SM 34:0

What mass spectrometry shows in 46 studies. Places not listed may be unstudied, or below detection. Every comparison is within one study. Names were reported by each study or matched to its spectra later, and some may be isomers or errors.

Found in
- blood plasma (Homo sapiens): 9 studies
- blood serum (Homo sapiens): 3 studies
- sciatic nerve (Mus musculus): 3 studies
- blood plasma (Mus musculus): 3 studies
- kidney (Mus musculus): 2 studies
- retina (Mus musculus): 2 studies
- lung airways (Mus musculus): 2 studies
- right ventricle (Ovis aries): 2 studies
- uterine flush (Bos taurus): 1 study
- duodenum (Canis lupus familiaris): 1 study
- ileum (Canis lupus familiaris): 1 study
- colon (Canis lupus familiaris): 1 study
- rectum (Canis lupus familiaris): 1 study
- blood plasma (Canis lupus familiaris): 1 study
- urine (Homo sapiens): 1 study
- bronchoalveolar lavage fluid (Homo sapiens): 1 study
- Huh-7 Lok cells (Homo sapiens): 1 study
- subcutaneous adipose tissue (Homo sapiens): 1 study
- pancreatic cyst fluid (Homo sapiens): 1 study
- skeletal muscle (Homo sapiens): 1 study
- muscle (Homo sapiens): 1 study
- K562 cells (Homo sapiens): 1 study
- liver (Homo sapiens): 1 study
- 22Rv1 cells (Homo sapiens): 1 study
- umbilical cord blood plasma (Homo sapiens): 1 study
- cord blood plasma (Homo sapiens): 1 study
- adipose stem cells (Homo sapiens): 1 study
- Hep3B cells (Homo sapiens): 1 study
- A549 cells (Homo sapiens): 1 study
- juvenile whole animal (Metacarcinus magister): 1 study
- cecal contents (Mus musculus): 1 study
- proximal small intestine (Mus musculus): 1 study
- distal small intestine (Mus musculus): 1 study
- gastric antrum (Mus musculus): 1 study
- gastric corpus (Mus musculus): 1 study
- dorsal root ganglion (Mus musculus): 1 study
- liver (Mus musculus): 1 study
- blood serum (Mus musculus): 1 study
- blood serum (Mus musculus with Toxoplasma gondii): 1 study
- blood plasma (Rattus norvegicus): 1 study
- supraspinatus muscle (Rattus norvegicus): 1 study
- colon (Rattus norvegicus): 1 study
- intestinal neoplasm (Rattus norvegicus): 1 study

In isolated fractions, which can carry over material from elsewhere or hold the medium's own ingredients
- culture medium (Cricetulus griseus): 1 study
- gastric antrum, isolated glands (Mus musculus): 1 study
- gastric corpus, isolated glands (Mus musculus): 1 study

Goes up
- serum of adult male C57BL/6 mice | Toxoplasma gondii infection (9 weeks) vs uninfected | 1.9-fold (n=8)
- left ventricle heart tissue of mice | infarct region 24 h after ischemia/reperfusion vs sham control | 2.7-fold (n=6)
- left ventricle heart tissue of mice | infarct region 3 days after ischemia/reperfusion vs sham control | 2.3-fold (n=6)
- left ventricle heart tissue of mice | infarct region 7 days after ischemia/reperfusion vs sham control | 2.8-fold (n=6)
- left ventricle heart tissue of mice | border region 24 h after ischemia/reperfusion vs sham control | 1.8-fold (n=6)
- left ventricle heart tissue of mice | border region 3 days after ischemia/reperfusion vs sham control | 2.3-fold (n=6)
- human urine | minimal change disease vs healthy | 1.7-fold (n=10)

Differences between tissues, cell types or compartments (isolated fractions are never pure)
- left ventricle heart tissue of mice | infarct vs remote region 3 days after ischemia/reperfusion | 2-fold higher (n=6)
- left ventricle heart tissue of mice | infarct vs remote region 7 days after ischemia/reperfusion | 3.1-fold higher (n=6)